Equus caballus STAT5A – signal transducer and activator of transcription 5A [ENSECAP00000011069]

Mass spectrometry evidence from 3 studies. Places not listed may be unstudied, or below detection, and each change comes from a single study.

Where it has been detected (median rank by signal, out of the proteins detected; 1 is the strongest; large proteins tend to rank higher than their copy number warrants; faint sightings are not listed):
* right atrium	no. 1600 of 4800 (1 study)
* left atrium	no. 1700 of 4500 (1 study)
* right ventricle	no. 1800 of 4600 (1 study)
* left ventricle	no. 2000 of 4500 (1 study)
* articular cartilage	no. 1800 of 3000 (1 study)
* superficial digital flexor tendon	no. 3000 of 4600 (1 study)